**cathD, Cathepsin D, Drosophila melanogaster**

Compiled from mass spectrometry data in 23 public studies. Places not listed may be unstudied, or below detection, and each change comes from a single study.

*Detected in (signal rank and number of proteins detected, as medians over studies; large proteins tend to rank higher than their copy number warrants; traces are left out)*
- prepupa: #200 of 6900 (1 study)
- midgut: #96 of 1400 (3 studies, 36 to 180)
- embryo: #120 of 1600 (1 study)
- flight muscle: #170 of 2200 (1 study)
- whole body: #270 of 3100 (3 studies, 240 to 380)
- head: #360 of 5300 (3 studies, 310 to 1300)
- S2R+ cells: #370 of 4200 (1 study)
- S2 cells (Drosophila melanogaster with Cricket paralysis virus): #230 of 1400 (1 study)
- S2 cells: #240 of 1400 (1 study)
- trachea: #180 of 700 (1 study)
- larva: #560 of 5100 (2 studies, 420 to 690)
- testis: #700 of 5700 (1 study)
- female reproductive tract: #560 of 1700 (1 study)
- male accessory gland: #740 of 1500 (1 study)

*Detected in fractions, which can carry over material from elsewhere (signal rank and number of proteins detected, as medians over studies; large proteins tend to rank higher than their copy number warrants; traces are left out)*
- L2-4 cells, membranes: #310 of 3900 (1 study)
- S2 cells, lipid droplets: #350 of 4100 (1 study)
- L2-4 cells, chromatin: #360 of 3400 (1 study)
- L2-4 cells, cytoplasm: #370 of 3300 (1 study)
- L2-4 cells, soluble nuclear extract: #420 of 3800 (1 study)
- Kc167 cells, nucleus: #450 of 3600 (1 study)
- embryo, nucleus: #480 of 3600 (1 study)
- brain, mitochondria: #370 of 2000 (1 study)
- L2-4 cells, final pellet: #670 of 3300 (1 study)

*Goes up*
- salm knockdown vs wild type — indirect flight muscles of adult Drosophila melanogaster — 2.2-fold (n=2)

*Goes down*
- heterozygous atg2 mutation vs mtDNA mutator alone — whole third instar Drosophila melanogaster larvae — 1.7-fold (n=4)
- heterozygous dilp1 mutation vs mtDNA mutator alone — whole third instar Drosophila melanogaster larvae — 1.7-fold (n=4)

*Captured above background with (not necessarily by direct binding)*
- Golgi Mgat2-TurboID vs cytosolic V5-TurboID labeling — NeutrAvidin pull-downs of biotinylated proteins from fat body of Drosophila melanogaster larvae 6 h after wing imaginal disc ablation — 3.3-fold (n=3)
- Golgi Mgat2-TurboID vs cytosolic V5-TurboID labeling — NeutrAvidin pull-downs of biotinylated proteins from fat body of Drosophila melanogaster larvae 0 h after wing imaginal disc ablation — 5.1-fold (n=3)
- Golgi Mgat2-TurboID vs lacZ without TurboID — NeutrAvidin pull-downs of biotinylated proteins from fat body of Drosophila melanogaster larvae 0 h after wing imaginal disc ablation — 4.8-fold (n=3)
- Golgi Mgat2-TurboID vs lacZ without TurboID — NeutrAvidin pull-downs of biotinylated proteins from fat body of non-ablated Drosophila melanogaster larvae, sampled at the 0 h time point — 12-fold (n=3)
- Golgi Mgat2-TurboID vs cytosolic V5-TurboID — biotinylated proteins pulled down from larval hemolymph of Drosophila melanogaster expressing a biotin ligase in the fat body — quantified only in Golgi Mgat2-TurboID (n=3)
- Myc-GFP-Hakai long pull-down vs Myc-GFP alone — GFP-trap pull-downs from Drosophila S2R+ cells — 2.1-fold (n=2)

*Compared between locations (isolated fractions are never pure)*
- jump muscle vs flight muscle — Drosophila melanogaster — 1.6-fold higher (n=2)